## Homo sapiens GYS2 Glycogen [starch] synthase, liver

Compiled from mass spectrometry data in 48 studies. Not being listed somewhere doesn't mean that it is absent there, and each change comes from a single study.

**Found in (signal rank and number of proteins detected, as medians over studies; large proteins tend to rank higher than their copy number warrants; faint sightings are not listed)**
* hepatocytes	no. 330 of 3500 (7 studies, 290 to 820)
* hepatocyte spheroids	no. 460 of 3200 (3 studies, 450 to 560)
* liver	no. 580 of 4700 (20 studies, middle half 410 to 710)
* primary hepatocytes	no. 880 of 4900 (3 studies, 540 to 910)
* metastatic pancreatic ductal adenocarcinoma tumor	no. 1100 of 7000 (1 study)
* liver microtissues	no. 590 of 1300 (1 study)
* liver spheroids	no. 1400 of 5900 (1 study)
* MO3.13 cells	no. 760 of 1700 (1 study)
* subcutaneous adipose tissue	no. 1200 of 3900 (1 study)
* anus	no. 1100 of 2600 (1 study)
* breast	no. 2200 of 7300 (1 study)
* pelvis	no. 2200 of 5400 (1 study)
* pelvis bone marrow	no. 2600 of 5500 (1 study)
* vertebra bone marrow	no. 2800 of 5400 (1 study)
* vertebra	no. 2900 of 5700 (1 study)
* hepatic stellate cells	no. 3100 of 6400 (1 study)
* skull	no. 3100 of 5100 (1 study)
* skull bone marrow	no. 2900 of 4300 (1 study)
* MDA-MB-231 cells	no. 4400 of 9400 (1 study)
* melanoma	no. 3300 of 4800 (1 study)
* liver sinusoidal endothelial cells	no. 4100 of 6800 (1 study)
* Caco-2 cells	no. 4600 of 7400 (1 study)
* liver metastasis	no. 4500 of 7000 (1 study)
* Calu-3 cells (Homo sapiens with Severe acute respiratory syndrome coronavirus 2)	no. 4800 of 7400 (1 study)
* Caco-2 cells (Homo sapiens with Severe acute respiratory syndrome coronavirus 2)	no. 4900 of 7400 (1 study)
* Calu-3 cells	no. 5000 of 7400 (1 study)

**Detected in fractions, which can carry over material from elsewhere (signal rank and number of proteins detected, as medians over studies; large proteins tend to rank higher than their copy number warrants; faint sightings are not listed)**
* liver, microsomes	no. 100 of 3800 (1 study)
* liver, low-speed pellet	no. 480 of 3600 (1 study)
* liver, RIPA-insoluble fraction	no. 390 of 1600 (1 study)

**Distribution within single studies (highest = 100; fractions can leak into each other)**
* hepatocytes 100, hepatic stellate cells 1, Kupffer cells 1, liver sinusoidal endothelial cells 1
* white adipose tissue 100, adipocytes 37

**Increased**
* day 17 of differentiation vs day 0 — human induced pluripotent stem cells differentiated into keratinocytes in culture — 2.8× (n=5)
* day 8 vs day 0 of neuronal induction, 2D culture — human ReNcell neural stem cells differentiated into neurons — 1.8× (n=2)
* day 18 vs day 0 of neuronal induction, 2D culture — human ReNcell neural stem cells differentiated into neurons — 1.7× (n=2)
* day 3 vs day 0 of neuronal induction, 3D culture — human ReNcell neural stem cells differentiated into neurons — 1.4× (n=2)
* day 8 vs day 0 of neuronal induction, 3D culture — human ReNcell neural stem cells differentiated into neurons — 1.6× (n=2)
* day 18 vs day 0 of neuronal induction, 3D culture — human ReNcell neural stem cells differentiated into neurons — 1.7× (n=2)

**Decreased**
* gemcitabine (20 nM, 24 h) vs untreated — human A375 melanoma cells — 1.5× (n=3)
* triple-negative breast tumor vs matched adjacent non-tumor tissue — surgically resected breast tissue from patients with triple-negative breast cancer — 1.7× (n=9)
* passage 0 vs day 17 of differentiation — human induced pluripotent stem cells differentiated into keratinocytes in culture — 1.5× (n=5)
* hepatocellular carcinoma tumor vs adjacent non-tumor tissue — liver tissue from patients with hepatocellular carcinoma — 12× (n=124)
* hepatocellular carcinoma tumor vs matched adjacent non-tumor tissue — liver tissue of hepatocellular carcinoma patients — 34× (n=8)
* lymphocyte-rich hepatocellular carcinoma vs adjacent normal tissue — formalin-fixed paraffin-embedded liver tissue from patients with hepatocellular carcinoma — 3.5× (n=13)
* hepatocellular carcinoma tumor vs adjacent non-tumorous liver — immune cell-depleted cell pellets (tumor, hepatocyte and stromal cells) from liver tissue of patients with hepatocellular carcinoma — 10× (n=29)
* severe alcohol-related hepatitis vs healthy liver — RIPA-soluble protein fraction of human liver tissue — 2.8× (n=11)
* severe alcohol-related hepatitis vs healthy liver — RIPA-insoluble protein fraction of human liver tissue — 3.6× (n=11)
* hepatocellular carcinoma vs healthy liver — liver biopsies from adults — 19× (n=3)

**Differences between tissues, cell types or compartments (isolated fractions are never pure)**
* membrane/organelle fraction vs cytosol, resting cells — Homo sapiens CD4+ T cells — 2.4× lower (n=3)
* hepatic stellate cells vs hepatocytes — Homo sapiens — 72× lower (n=3)
* liver sinusoidal endothelial cells vs hepatocytes — Homo sapiens — 150× lower (n=3)

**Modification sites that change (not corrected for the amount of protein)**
* Y45 phosphorylation (P54840): 10% serum (10 min) vs untreated — human cardiac myocytes (HCM) in culture — 36× lower (n=4)